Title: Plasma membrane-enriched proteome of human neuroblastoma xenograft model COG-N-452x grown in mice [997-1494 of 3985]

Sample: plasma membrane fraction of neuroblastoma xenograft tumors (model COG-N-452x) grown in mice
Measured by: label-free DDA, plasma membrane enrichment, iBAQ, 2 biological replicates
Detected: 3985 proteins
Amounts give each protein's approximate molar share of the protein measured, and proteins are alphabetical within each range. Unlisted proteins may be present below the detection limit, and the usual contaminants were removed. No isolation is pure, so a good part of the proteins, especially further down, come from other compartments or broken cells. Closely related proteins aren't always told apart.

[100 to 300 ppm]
gene name,accession,name
ACTR1A,P61163,Alpha-centractin
AGK,Q53H12,"Acylglycerol kinase, mitochondrial"
BAX,Q07812,Apoptosis regulator BAX
BCL2,P10415,Apoptosis regulator Bcl-2
BID,P55957,BH3-interacting domain death agonist
CD177,Q8N6Q3,CD177 antigen
CSNK2A1/CSNK2A3,P68400,Casein kinase II subunit alpha
DIABLO,Q9NR28,Diablo IAP-binding mitochondrial protein
PFDN1,O60925,Prefoldin subunit 1
SDF2,Q99470,Stromal cell-derived factor 2
SPRY4,Q9C004,Protein sprouty homolog 4
TBCA,O75347,Tubulin-specific chaperone A
TMUB1,Q9BVT8,Transmembrane and ubiquitin-like domain-containing protein 1
YKT6,O15498,Synaptobrevin homolog YKT6

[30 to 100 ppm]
gene name,accession,description
ABCC4,O15439,ATP-binding cassette sub-family C member 4
ABCE1,P61221,ATP-binding cassette sub-family E member 1
ABCF1,Q8NE71,ATP-binding cassette sub-family F member 1
ABI2,Q9NYB9,Abl interactor 2
ABRACL,Q9P1F3,Costars family protein ABRACL
ACE,P12821,Angiotensin-converting enzyme
ACLY,P53396,ATP-citrate synthase
ACO2,Q99798,"Aconitate hydratase, mitochondrial"
ACOT7,O00154,Cytosolic acyl coenzyme A thioester hydrolase
ACTL6A,O96019,Actin-like protein 6A
ACTR2,P61160,Actin-related protein 2
ADD1,P35611,Alpha-adducin
ADRA2A,P08913,Alpha-2A adrenergic receptor
ADRM1,Q16186,Proteasomal ubiquitin receptor ADRM1
ADSL,P30566,Adenylosuccinate lyase
ADSS2,P30520,Adenylosuccinate synthetase isozyme 2
AHCYL1,O43865,S-adenosylhomocysteine hydrolase-like protein 1
AIFM1,O95831,"Apoptosis-inducing factor 1, mitochondrial"
AIMP1,Q12904,Aminoacyl tRNA synthase complex-interacting multifunctional protein 1
AIMP2,Q13155,Aminoacyl tRNA synthase complex-interacting multifunctional protein 2
AIP,O00170,AH receptor-interacting protein
AK2,P54819,"Adenylate kinase 2, mitochondrial"
AKR1A1,P14550,Aldo-keto reductase family 1 member A1
ALDH7A1,P49419,Alpha-aminoadipic semialdehyde dehydrogenase
ALDOC,P09972,Fructose-bisphosphate aldolase C
ALG1,Q9BT22,Chitobiosyldiphosphodolichol beta-mannosyltransferase
ALG8,Q9BVK2,"Dolichyl pyrophosphate Glc1Man9GlcNAc2 alpha-1,3-glucosyltransferase"
AP1B1,Q10567,AP-1 complex subunit beta-1
AP1G1,O43747,AP-1 complex subunit gamma-1
AP1S1,P61966,AP-1 complex subunit sigma-1A
AP2M1,Q96CW1,AP-2 complex subunit mu
APOO,Q9BUR5,MICOS complex subunit MIC26
APRT,P07741,Adenine phosphoribosyltransferase
ARCN1,P48444,Coatomer subunit delta
ARHGAP1,Q07960,Rho GTPase-activating protein 1
ARHGAP36,Q6ZRI8,Rho GTPase-activating protein 36
ARL1,P40616,ADP-ribosylation factor-like protein 1
ARL15,Q9NXU5,ADP-ribosylation factor-like protein 15
ARPC5L,Q9BPX5,Actin-related protein 2/3 complex subunit 5-like protein
ATP1A2,P50993,Sodium/potassium-transporting ATPase subunit alpha-2
ATP2B2,Q01814,Plasma membrane calcium-transporting ATPase 2
ATP2B4,P23634,Plasma membrane calcium-transporting ATPase 4
ATP2C1,P98194,Calcium-transporting ATPase type 2C member 1
ATP5F1C,P36542,"ATP synthase F(1) complex subunit gamma, mitochondrial"
ATP5IF1,Q9UII2,"ATPase inhibitor, mitochondrial"
ATP5MG,O75964,"ATP synthase F(0) complex subunit g, mitochondrial"
ATP5PB,P24539,"ATP synthase peripheral stalk subunit b, mitochondrial"
ATP6AP2,O75787,Renin receptor
ATP6V0A2,Q9Y487,V-type proton ATPase 116 kDa subunit a 2
ATP6V1C1,P21283,V-type proton ATPase subunit C 1
ATP9A,O75110,Probable phospholipid-transporting ATPase IIA
B3GAT3,O94766,Galactosylgalactosylxylosylprotein 3-beta-glucuronosyltransferase 3
B4GALT4,O60513,"Beta-1,4-galactosyltransferase 4"
BCAT1,P54687,"Branched-chain-amino-acid aminotransferase, cytosolic"
BNIP1,Q12981,Vesicle transport protein SEC20
BRK1,Q8WUW1,Protein BRICK1
BTN2A1,Q7KYR7,Butyrophilin subfamily 2 member A1
CACNA2D2,Q9NY47,Voltage-dependent calcium channel subunit alpha-2/delta-2
CACNG4,Q9UBN1,Voltage-dependent calcium channel gamma-4 subunit
CADM3,Q8N126,Cell adhesion molecule 3
CADM4,Q8NFZ8,Cell adhesion molecule 4
CAMK4,Q16566,Calcium/calmodulin-dependent protein kinase type IV
CAPN5,O15484,Calpain-5
CASQ1,P31415,Calsequestrin-1
CAVIN1,Q6NZI2,Caveolae-associated protein 1
CBX3,Q13185,Chromobox protein homolog 3
CCAR2,Q8N163,Cell cycle and apoptosis regulator protein 2
CCDC134,Q9H6E4,Coiled-coil domain-containing protein 134
CCDC167,Q9P0B6,Coiled-coil domain-containing protein 167
CCDC32,Q9BV29,Coiled-coil domain-containing protein 32
CCNY,Q8ND76,Cyclin-Y
CDKN2AIPNL,Q96HQ2,CDKN2AIP N-terminal-like protein
CDO1,Q16878,Cysteine dioxygenase type 1
CHCHD6,Q9BRQ6,MICOS complex subunit MIC25
CHID1,Q9BWS9,Chitinase domain-containing protein 1
CHMP1A,Q9HD42,Charged multivesicular body protein 1a
CHMP5,Q9NZZ3,Charged multivesicular body protein 5
CHMP6,Q96FZ7,Charged multivesicular body protein 6
CHRM1,P11229,Muscarinic acetylcholine receptor M1
CIAO2B,Q9Y3D0,Cytosolic iron-sulfur assembly component 2B
CIRBP,Q14011,Cold-inducible RNA-binding protein
CISD1,Q9NZ45,CDGSH iron-sulfur domain-containing protein 1
CLCN6,P51797,H(+)/Cl(-) exchange transporter 6
CLCN7,P51798,H(+)/Cl(-) exchange transporter 7
CLGN,O14967,Calmegin
CLIC1,O00299,Chloride intracellular channel protein 1
CLIC4,Q9Y696,Chloride intracellular channel protein 4
CLPTM1L,Q96KA5,Lipid scramblase CLPTM1L
CLTA,P09496,Clathrin light chain A
CNBP,P62633,CCHC-type zinc finger nucleic acid binding protein
CNDP2,Q96KP4,Cytosolic non-specific dipeptidase
CNRIP1,Q96F85,CB1 cannabinoid receptor-interacting protein 1
CNTNAP1,P78357,Contactin-associated protein 1
COLGALT1,Q8NBJ5,Procollagen galactosyltransferase 1
COPA,P53621,Coatomer subunit alpha
COPB1,P53618,Coatomer subunit beta
COPB2,P35606,Coatomer subunit beta'
COPE,O14579,Coatomer subunit epsilon
COPS3,Q9UNS2,COP9 signalosome complex subunit 3
COPS8,Q99627,COP9 signalosome complex subunit 8
CORO1B,Q9BR76,Coronin-1B
COX17,Q14061,Cytochrome c oxidase copper chaperone
COX7A2L,O14548,"Cytochrome c oxidase subunit 7A2-like, mitochondrial"
CPT1A,P50416,"Carnitine O-palmitoyltransferase 1, liver isoform"
CRABP2,P29373,Cellular retinoic acid-binding protein 2
CRKL,P46109,Crk-like protein
CSNK2B,P67870,Casein kinase II subunit beta
CTBP1,Q13363,C-terminal-binding protein 1
CTSB,P07858,Cathepsin B
CYB561,P49447,Transmembrane ascorbate-dependent reductase CYB561
CZIB,Q9NWV4,CXXC motif containing zinc binding protein
DAG1,Q14118,Dystroglycan 1
DARS1,P14868,"Aspartate--tRNA ligase, cytoplasmic"
DCAF7,P61962,DDB1- and CUL4-associated factor 7
DCTPP1,Q9H773,dCTP pyrophosphatase 1
DCX,O43602,Neuronal migration protein doublecortin
DDB1,Q16531,DNA damage-binding protein 1
DDR2,Q16832,Discoidin domain-containing receptor 2
DDRGK1,Q96HY6,DDRGK domain-containing protein 1
DDX19A,Q9NUU7,ATP-dependent RNA helicase DDX19A
DDX5,P17844,Probable ATP-dependent RNA helicase DDX5
DDX6,P26196,Probable ATP-dependent RNA helicase DDX6
DERL1,Q9BUN8,Derlin-1
DHFR,P00374,Dihydrofolate reductase
DHRS13,Q6UX07,Dehydrogenase/reductase SDR family member 13
DHX9,Q08211,ATP-dependent RNA helicase A
DNAJA2,O60884,DnaJ homolog subfamily A member 2
DNAJB1,P25685,DnaJ homolog subfamily B member 1
DNAJC13,O75165,DnaJ homolog subfamily C member 13
DOLPP1,Q86YN1,Dolichyldiphosphatase 1
DPYSL3,Q14195,Dihydropyrimidinase-related protein 3
DPYSL4,O14531,Dihydropyrimidinase-related protein 4
DYNC1LI2,O43237,Cytoplasmic dynein 1 light intermediate chain 2
EEF1E1,O43324,Eukaryotic translation elongation factor 1 epsilon-1
EHD1,Q9H4M9,EH domain-containing protein 1
EIF2S2,P20042,Eukaryotic translation initiation factor 2 subunit 2
EIF2S3,P41091,Eukaryotic translation initiation factor 2 subunit 3
EIF3B,P55884,Eukaryotic translation initiation factor 3 subunit B
EIF3M,Q7L2H7,Eukaryotic translation initiation factor 3 subunit M
EIF4H,Q15056,Eukaryotic translation initiation factor 4H
ELOVL1,Q9BW60,Very long chain fatty acid elongase 1
ENO3,P13929,Beta-enolase
ENOPH1,Q9UHY7,Enolase-phosphatase E1
EPRS1,P07814,Bifunctional glutamate/proline--tRNA ligase
EXOSC8,Q96B26,Exosome complex component RRP43
EXTL2,Q9UBQ6,Exostosin-like 2
FABP4,P15090,"Fatty acid-binding protein, adipocyte"
FABP6,P51161,Gastrotropin
FAM162A,Q96A26,Protein FAM162A
FAM177A1,Q8N128,Protein FAM177A1
FAM20B,O75063,Glycosaminoglycan xylosylkinase
FAM219A,Q8IW50,Protein FAM219A
FARSA,Q9Y285,Phenylalanine--tRNA ligase alpha subunit
FBXL20,Q96IG2,F-box/LRR-repeat protein 20
FDFT1,P37268,Squalene synthase
FERMT2,Q96AC1,Fermitin family homolog 2
FGG,P02679,Fibrinogen gamma chain
FH,P07954,"Fumarate hydratase, mitochondrial"
FHL1,Q13642,Four and a half LIM domains protein 1
FKBP3,Q00688,Peptidyl-prolyl cis-trans isomerase FKBP3
FKBP7,Q9Y680,Peptidyl-prolyl cis-trans isomerase FKBP7
FKBP9,O95302,Peptidyl-prolyl cis-trans isomerase FKBP9
FLNA,P21333,Filamin-A
FLRT3,Q9NZU0,Leucine-rich repeat transmembrane protein FLRT3
FUNDC2,Q9BWH2,FUN14 domain-containing protein 2
G3BP1,Q13283,Ras GTPase-activating protein-binding protein 1
GABARAPL2,P60520,Gamma-aminobutyric acid receptor-associated protein-like 2
GARS1,P41250,Glycine--tRNA ligase
GART,P22102,Trifunctional purine biosynthetic protein adenosine-3
GET4,Q7L5D6,Golgi to ER traffic protein 4 homolog
GLOD4,Q9HC38,Glyoxalase domain-containing protein 4
GLT8D1,Q68CQ7,Glycosyltransferase 8 domain-containing protein 1
GNG5,P63218,Guanine nucleotide-binding protein G(I)/G(S)/G(O) subunit gamma-5
GOLT1B,Q9Y3E0,Vesicle transport protein GOT1B
GON7,Q9BXV9,EKC/KEOPS complex subunit GON7
GORASP2,Q9H8Y8,Golgi reassembly-stacking protein 2
GOSR1,O95249,Golgi SNAP receptor complex member 1
GPR107,Q5VW38,Protein GPR107
GPS1,Q13098,COP9 signalosome complex subunit 1
GPSM1,Q86YR5,G-protein-signaling modulator 1
GPX1,P07203,Glutathione peroxidase 1
GRID1,Q9ULK0,"Glutamate receptor ionotropic, delta-1"
GRK6,P43250,G protein-coupled receptor kinase 6
GSPT1,P15170,Eukaryotic peptide chain release factor GTP-binding subunit ERF3A
GTF2I,P78347,General transcription factor II-I
H1-10,Q92522,Histone H1.10
HACD2,Q6Y1H2,Very-long-chain (3R)-3-hydroxyacyl-CoA dehydratase 2
HADH,Q16836,"Hydroxyacyl-coenzyme A dehydrogenase, mitochondrial"
HARS1,P12081,"Histidine--tRNA ligase, cytoplasmic"
HIGD1A,Q9Y241,"HIG1 domain family member 1A, mitochondrial"
HIKESHI,Q53FT3,Protein Hikeshi
HINT2,Q9BX68,Adenosine 5'-monophosphoramidase HINT2
HMGN1,P05114,Non-histone chromosomal protein HMG-14
HNRNPA3,P51991,Heterogeneous nuclear ribonucleoprotein A3
HNRNPC,P07910,Heterogeneous nuclear ribonucleoproteins C1/C2
HNRNPM,P52272,Heterogeneous nuclear ribonucleoprotein M
HSBP1,O75506,Heat shock factor-binding protein 1
HSD17B10,Q99714,3-hydroxyacyl-CoA dehydrogenase type-2
HSPB1,P04792,Heat shock protein beta-1
HSPBP1,Q9NZL4,Hsp70-binding protein 1
HSPE1,P61604,"10 kDa heat shock protein, mitochondrial"
HYAL2,Q12891,Hyaluronidase-2
IARS1,P41252,"Isoleucine--tRNA ligase, cytoplasmic"
ICAM2,P13598,Intercellular adhesion molecule 2
IFT25,Q9Y547,Intraflagellar transport protein 25 homolog
IMPDH2,P12268,Inosine-5'-monophosphate dehydrogenase 2
IPO7,O95373,Importin-7
IRGQ,Q8WZA9,Immunity-related GTPase family Q protein
ITGAV,P06756,Integrin alpha-V
ITM2C,Q9NQX7,Integral membrane protein 2C
ITPR1,Q14643,"Inositol 1,4,5-trisphosphate-gated calcium channel ITPR1"
KARS1,Q15046,Lysine--tRNA ligase
KIDINS220,Q9ULH0,Kinase D-interacting substrate of 220 kDa
KIF5B,P33176,Kinesin-1 heavy chain
KIF5C,O60282,Kinesin heavy chain isoform 5C
KLC1,Q07866,Kinesin light chain 1
KPNA2,P52292,Importin subunit alpha-1
LANCL1,O43813,Glutathione S-transferase LANCL1
LARS1,Q9P2J5,"Leucine--tRNA ligase, cytoplasmic"
LCLAT1,Q6UWP7,Lysocardiolipin acyltransferase 1
LDAH,Q9H6V9,Lipid droplet-associated hydrolase
LGALS3BP,Q08380,Galectin-3-binding protein
LIN7C,Q9NUP9,Protein lin-7 homolog C
LMBRD2,Q68DH5,G-protein coupled receptor-associated protein LMBRD2
LRP1,Q07954,Prolow-density lipoprotein receptor-related protein 1
LRRC4B,Q9NT99,Leucine-rich repeat-containing protein 4B
LRRC57,Q8N9N7,Leucine-rich repeat-containing protein 57
LSAMP,Q13449,Limbic system-associated membrane protein
LSM1,O15116,U6 snRNA-associated Sm-like protein LSm1
LSM3,P62310,U6 snRNA-associated Sm-like protein LSm3
LSM6,P62312,U6 snRNA-associated Sm-like protein LSm6
LSM8,O95777,U6 snRNA-associated Sm-like protein LSm8
MAGED2,Q9UNF1,Melanoma-associated antigen D2
MAGOH,P61326,Protein mago nashi homolog
MAOB,P27338,Amine oxidase [flavin-containing] B
MAPK1,P28482,Mitogen-activated protein kinase 1
MARVELD1,Q9BSK0,MARVEL domain-containing protein 1
MBOAT7,Q96N66,Membrane-bound acylglycerophosphatidylinositol O-acyltransferase MBOAT7
MCM2,P49736,DNA replication licensing factor MCM2
MCM6,Q14566,DNA replication licensing factor MCM6
MCM7,P33993,DNA replication licensing factor MCM7
MFF,Q9GZY8,Mitochondrial fission factor
MIA3,Q5JRA6,Transport and Golgi organization protein 1 homolog
MICOS13,Q5XKP0,MICOS complex subunit MIC13
MINPP1,Q9UNW1,Multiple inositol polyphosphate phosphatase 1
MOB1A/MOB1B,Q9H8S9,MOB kinase activator 1A
MT-ATP6,P00846,ATP synthase F(0) complex subunit a
MT-ND4,P03905,NADH-ubiquinone oxidoreductase chain 4
MT-ND5,P03915,NADH-ubiquinone oxidoreductase chain 5
MTAP,Q13126,S-methyl-5'-thioadenosine phosphorylase
MTCL3,Q5TF21,Microtubule cross-linking factor 3
MYH10,P35580,Myosin-10
MYO1B,O43795,Unconventional myosin-Ib
MYOF,Q9NZM1,Myoferlin
NAE1,Q13564,NEDD8-activating enzyme E1 regulatory subunit
NAPB,Q9H115,Beta-soluble NSF attachment protein
NARS1,O43776,"Asparagine--tRNA ligase, cytoplasmic"
NASP,P49321,Nuclear autoantigenic sperm protein
NAT14,Q8WUY8,Probable N-acetyltransferase 14
NCS1,P62166,Neuronal calcium sensor 1
NCSTN,Q92542,Nicastrin
NDUFA13,Q9P0J0,NADH dehydrogenase [ubiquinone] 1 alpha subcomplex subunit 13
NDUFA6,P56556,NADH dehydrogenase [ubiquinone] 1 alpha subcomplex subunit 6
NDUFA7,O95182,NADH dehydrogenase [ubiquinone] 1 alpha subcomplex subunit 7
NDUFAB1,O14561,"Acyl carrier protein, mitochondrial"
NDUFB11,Q9NX14,"NADH dehydrogenase [ubiquinone] 1 beta subcomplex subunit 11, mitochondrial"
NDUFB3,O43676,NADH dehydrogenase [ubiquinone] 1 beta subcomplex subunit 3
NDUFB8,O95169,"NADH dehydrogenase [ubiquinone] 1 beta subcomplex subunit 8, mitochondrial"
NDUFB9,Q9Y6M9,NADH dehydrogenase [ubiquinone] 1 beta subcomplex subunit 9
NDUFC2/NDUFC2-KCTD14,O95298,NADH dehydrogenase [ubiquinone] 1 subunit C2
NDUFS8,O00217,"NADH dehydrogenase [ubiquinone] iron-sulfur protein 8, mitochondrial"
NONO,Q15233,Non-POU domain-containing octamer-binding protein
NOP14,P78316,Nucleolar protein 14
NPDC1,Q9NQX5,Neural proliferation differentiation and control protein 1
NPEPPS,P55786,Puromycin-sensitive aminopeptidase
NPTN,Q9Y639,Neuroplastin
NSFL1C,Q9UNZ2,NSFL1 cofactor p47
NT5E,P21589,5'-nucleotidase
NUDT5,Q9UKK9,ADP-sugar pyrophosphatase
NUP35,Q8NFH5,Nucleoporin NUP35
NUP62,P37198,Nuclear pore glycoprotein p62
NUP93,Q8N1F7,Nuclear pore complex protein Nup93
ODR4,Q5SWX8,Protein odr-4 homolog
OGFOD3,Q6PK18,2-oxoglutarate and iron-dependent oxygenase domain-containing protein 3
OPA1,O60313,"Dynamin-like GTPase OPA1, mitochondrial"
ORMDL3,Q8N138,ORM1-like protein 3
OS9,Q13438,Protein OS-9
OSTF1,Q92882,Osteoclast-stimulating factor 1
PALM2AKAP2,Q9Y2D5,PALM2-AKAP2 fusion protein
PARP1,P09874,Poly [ADP-ribose] polymerase 1
PARVA,Q9NVD7,Alpha-parvin
PCDH1,Q08174,Protocadherin-1
PCMT1,P22061,Protein-L-isoaspartate(D-aspartate) O-methyltransferase
PCOLCE,Q15113,Procollagen C-endopeptidase enhancer 1
PDAP1,Q13442,28 kDa heat- and acid-stable phosphoprotein
PDCD5,O14737,Programmed cell death protein 5
PDE2A,O00408,"cGMP-dependent 3',5'-cyclic phosphodiesterase"
PEA15,Q15121,Astrocytic phosphoprotein PEA-15
PFDN6,O15212,Prefoldin subunit 6
PGAM5,Q96HS1,"Serine/threonine-protein phosphatase PGAM5, mitochondrial"
PIGK,Q92643,GPI-anchor transamidase
PIGS,Q96S52,GPI-anchor transamidase component PIGS
PIGU,Q9H490,GPI-anchor transamidase component PIGU
PIGX,Q8TBF5,"GPI alpha-1,4-mannosyltransferase I, stabilizing subunit"
PIN1,Q13526,Peptidyl-prolyl cis-trans isomerase NIMA-interacting 1
PITPNB,P48739,Phosphatidylinositol transfer protein beta isoform
PLD3,Q8IV08,5'-3' exonuclease PLD3
PODXL,O00592,Podocalyxin
POFUT1,Q9H488,GDP-fucose protein O-fucosyltransferase 1
PPM1G,O15355,Protein phosphatase 1G
PPP2R2A,P63151,Serine/threonine-protein phosphatase 2A 55 kDa regulatory subunit B alpha isoform
PPP3CA,Q08209,Protein phosphatase 3 catalytic subunit alpha
PPP3R1,P63098,Calcineurin subunit B type 1
PRKAB1,Q9Y478,5'-AMP-activated protein kinase subunit beta-1
PRKACB,P22694,cAMP-dependent protein kinase catalytic subunit beta
PRKACG,P22612,cAMP-dependent protein kinase catalytic subunit gamma
PRKCA,P17252,Protein kinase C alpha type
PRKDC,P78527,DNA-dependent protein kinase catalytic subunit
PRPF40A,O75400,Pre-mRNA-processing factor 40 homolog A
PRPH,P41219,Peripherin
PRPS1,P60891,Ribose-phosphate pyrophosphokinase 1
PSENEN,Q9NZ42,Gamma-secretase subunit PEN-2
PSMB1,P20618,Proteasome subunit beta type-1
PSMB6,P28072,Proteasome subunit beta type-6
PSMC1,P62191,26S proteasome regulatory subunit 4
PSMC3,P17980,26S proteasome regulatory subunit 6A
PSMD10,O75832,26S proteasome non-ATPase regulatory subunit 10
PSMD14,O00487,26S proteasome non-ATPase regulatory subunit 14
PSMD3,O43242,26S proteasome non-ATPase regulatory subunit 3
PSMD6,Q15008,26S proteasome non-ATPase regulatory subunit 6
PSME2,Q9UL46,Proteasome activator complex subunit 2
PTDSS2,Q9BVG9,Phosphatidylserine synthase 2
PTGES2,Q9H7Z7,Prostaglandin E synthase 2
PTGFRN,Q9P2B2,Prostaglandin F2 receptor negative regulator
PTP4A2,Q12974,Protein tyrosine phosphatase type IVA 2
PTTG1IP,P53801,Pituitary tumor-transforming gene 1 protein-interacting protein
PURB,Q96QR8,Transcriptional regulator protein Pur-beta
PYGB,P11216,"Glycogen phosphorylase, brain form"
RAB22A,Q9UL26,Ras-related protein Rab-22A
RAB24,Q969Q5,Ras-related protein Rab-24
RAB39A,Q14964,Ras-related protein Rab-39A
RAB3A,P20336,Ras-related protein Rab-3A
RAB3C,Q96E17,Ras-related protein Rab-3C
RAB4A,P20338,Ras-related protein Rab-4A
RAB8B,Q92930,Ras-related protein Rab-8B
RABL3,Q5HYI8,Rab-like protein 3
RAE1,P78406,mRNA export factor RAE1
RANGAP1,P46060,Ran GTPase-activating protein 1
RAP2A,P10114,Ras-related protein Rap-2a
RARS1,P54136,"Arginine--tRNA ligase, cytoplasmic"
RBBP7,Q16576,Histone-binding protein RBBP7
RCC2,Q9P258,Protein RCC2
REEP6,Q96HR9,Receptor expression-enhancing protein 6
RETREG2,Q8NC44,Reticulophagy regulator 2
RFC4,P35249,Replication factor C subunit 4
RHEB,Q15382,GTP-binding protein Rheb
RIC8A,Q9NPQ8,Chaperone Ric-8A
RNASEH2C,Q8TDP1,Ribonuclease H2 subunit C
RNF126,Q9BV68,E3 ubiquitin-protein ligase RNF126
RPA3,P35244,Replication protein A 14 kDa subunit
RPS10/RPS10P5,P46783,Small ribosomal subunit protein eS10
RPS18,P62269,Small ribosomal subunit protein uS13
RPS19,P39019,Small ribosomal subunit protein eS19
RPS21,P63220,Small ribosomal subunit protein eS21
RPS3A,P61247,Small ribosomal subunit protein eS1
RPS9,P46781,Small ribosomal subunit protein uS4
RRM1,P23921,Ribonucleoside-diphosphate reductase large subunit
RSPRY1,Q96DX4,RING finger and SPRY domain-containing protein 1
RTCB,Q9Y3I0,RNA-splicing ligase RtcB homolog
RTRAF,Q9Y224,"RNA transcription, translation and transport factor protein"
SAE1,Q9UBE0,SUMO-activating enzyme subunit 1
SARM1,Q6SZW1,NAD(+) hydrolase SARM1
SCN3B,Q9NY72,Sodium channel regulatory subunit beta-3
SCRN1,Q12765,Secernin-1
SDF2L1,Q9HCN8,Stromal cell-derived factor 2-like protein 1
SDF4,Q9BRK5,45 kDa calcium-binding protein
SDHA,P31040,"Succinate dehydrogenase [ubiquinone] flavoprotein subunit, mitochondrial"
SDHB,P21912,"Succinate dehydrogenase [ubiquinone] iron-sulfur subunit, mitochondrial"
SEC61A1,P61619,Protein transport protein Sec61 subunit alpha isoform 1
SEC62,Q99442,Translocation protein SEC62
SEL1L,Q9UBV2,Protein sel-1 homolog 1
SELENOT,P62341,Thioredoxin reductase-like selenoprotein T
SEPTIN11,Q9NVA2,Septin-11
SEPTIN9,Q9UHD8,Septin-9
SERBP1,Q8NC51,SERPINE1 mRNA-binding protein 1
SERINC1,Q9NRX5,Serine incorporator 1
SFT2D3,Q587I9,Vesicle transport protein SFT2C
SLC12A9,Q9BXP2,Solute carrier family 12 member 9
SLC16A3,O15427,Monocarboxylate transporter 4
SLC22A17,Q8WUG5,Solute carrier family 22 member 17
SLC25A1,P53007,"Tricarboxylate transport protein, mitochondrial"
SLC26A2,P50443,Sulfate transporter
SLC29A1,Q99808,Equilibrative nucleoside transporter 1
SLC30A1,Q9Y6M5,Proton-coupled zinc antiporter SLC30A1
SLC30A5,Q8TAD4,Proton-coupled zinc antiporter SLC30A5
SLC35A4,L0R6Q1,SLC35A4 upstream open reading frame protein
SLC35B2,Q8TB61,Adenosine 3'-phospho 5'-phosphosulfate transporter 1
SLC35F2,Q8IXU6,Solute carrier family 35 member F2
SLC38A1,Q9H2H9,Sodium-coupled neutral amino acid symporter 1
SLC39A10,Q9ULF5,Zinc transporter ZIP10
SLC39A7,Q92504,Zinc transporter SLC39A7
SLC5A6,Q9Y289,Sodium-dependent multivitamin transporter
SLC6A2,P23975,Sodium-dependent noradrenaline transporter
SLC9A6,Q92581,Sodium/hydrogen exchanger 6
SLIRP,Q9GZT3,"SRA stem-loop-interacting RNA-binding protein, mitochondrial"
SMPD3,Q9NY59,Sphingomyelin phosphodiesterase 3
SMS,P52788,Spermine synthase
SND1,Q7KZF4,Staphylococcal nuclease domain-containing protein 1
SNX3,O60493,Sorting nexin-3
SNX6,Q9UNH7,Sorting nexin-6
SQLE,Q14534,Squalene monooxygenase
SRC,P12931,Proto-oncogene tyrosine-protein kinase Src
SRP68,Q9UHB9,Signal recognition particle subunit SRP68
SRP72,O76094,Signal recognition particle subunit SRP72
STRA6,Q9BX79,Receptor for retinol uptake STRA6
STRAP,Q9Y3F4,Serine-threonine kinase receptor-associated protein
STT3B,Q8TCJ2,Dolichyl-diphosphooligosaccharide--protein glycosyltransferase subunit STT3B
STX10,O60499,Syntaxin-10
STXBP3,O00186,Syntaxin-binding protein 3
SYP,P08247,Synaptophysin
SYT11,Q9BT88,Synaptotagmin-11
TAGLN2,P37802,Transgelin-2
TAGLN3,Q9UI15,Transgelin-3
TALDO1,P37837,Transaldolase
TARS1,P26639,"Threonine--tRNA ligase 1, cytoplasmic"
TAX1BP3,O14907,Tax1-binding protein 3
TBCB,Q99426,Tubulin-folding cofactor B
TENM4,Q6N022,Teneurin-4
TEX264,Q9Y6I9,Testis-expressed protein 264
TFG,Q92734,Protein TFG
TGFBR1,P36897,TGF-beta receptor type-1
TIMM13,Q9Y5L4,Mitochondrial import inner membrane translocase subunit Tim13
TIMM9,Q9Y5J7,Mitochondrial import inner membrane translocase subunit Tim9
TM9SF1,O15321,Transmembrane 9 superfamily member 1
TMED1,Q13445,Transmembrane emp24 domain-containing protein 1
TMEM128,Q5BJH2,Transmembrane protein 128
TMEM179B,Q7Z7N9,Transmembrane protein 179B
TMEM184C,Q9NVA4,Transmembrane protein 184C
TMEM33,P57088,Transmembrane protein 33
TMEM41B,Q5BJD5,Transmembrane protein 41B
TMEM50A,O95807,Transmembrane protein 50A
TMEM87A,Q8NBN3,Transmembrane protein 87A
TMOD1,P28289,Tropomodulin-1
TMOD2,Q9NZR1,Tropomodulin-2
TMSB4X,P62328,Thymosin beta-4
TMX3,Q96JJ7,Protein disulfide-isomerase TMX3
TNFAIP8L2,Q6P589,Tumor necrosis factor alpha-induced protein 8-like protein 2
TOR1AIP1,Q5JTV8,Torsin-1A-interacting protein 1
TRAP1,Q12931,"Heat shock protein 75 kDa, mitochondrial"
TRMT112,Q9UI30,Multifunctional methyltransferase subunit TRM112-like protein
TSG101,Q99816,Tumor susceptibility gene 101 protein
TSPAN3,O60637,Tetraspanin-3
TTLL12,Q14166,Tubulin--tyrosine ligase-like protein 12
TUBB4A,P04350,Tubulin beta-4A chain
TUBB6,Q9BUF5,Tubulin beta-6 chain
TUBG1/TUBG2,P23258,Tubulin gamma-1 chain
TXNL1,O43396,Thioredoxin-like protein 1
U2AF1,Q01081,Splicing factor U2AF 35 kDa subunit
U2AF2,P26368,Splicing factor U2AF 65 kDa subunit
UBA5,Q9GZZ9,Ubiquitin-like modifier-activating enzyme 5
UBAC2,Q8NBM4,Ubiquitin-associated domain-containing protein 2
UBE2V1,Q13404,Ubiquitin-conjugating enzyme E2 variant 1
UBQLN1,Q9UMX0,Ubiquilin-1
UGDH,O60701,UDP-glucose 6-dehydrogenase
UQCC2,Q9BRT2,Ubiquinol-cytochrome c reductase complex assembly factor 2
UQCRQ,O14949,Cytochrome b-c1 complex subunit 8
USP14,P54578,Ubiquitin carboxyl-terminal hydrolase 14
VAMP8,Q9BV40,Vesicle-associated membrane protein 8
VANGL2,Q9ULK5,Vang-like protein 2
VARS1,P26640,Valine--tRNA ligase
VGF,O15240,Neurosecretory protein VGF
VPS28,Q9UK41,Vacuolar protein sorting-associated protein 28 homolog
VPS29,Q9UBQ0,Vacuolar protein sorting-associated protein 29
VPS35,Q96QK1,Vacuolar protein sorting-associated protein 35
VTA1,Q9NP79,Vacuolar protein sorting-associated protein VTA1 homolog
WDFY1,Q8IWB7,WD repeat and FYVE domain-containing protein 1
WDR77,Q9BQA1,Methylosome protein WDR77
XPO5,Q9HAV4,Exportin-5
XXYLT1,Q8NBI6,Xyloside xylosyltransferase 1
YIF1B,Q5BJH7,Protein YIF1B
YIPF3,Q9GZM5,Protein YIPF3
YIPF4,Q9BSR8,Protein YIPF4
YIPF6,Q96EC8,Protein YIPF6
ZDHHC3,Q9NYG2,Palmitoyltransferase ZDHHC3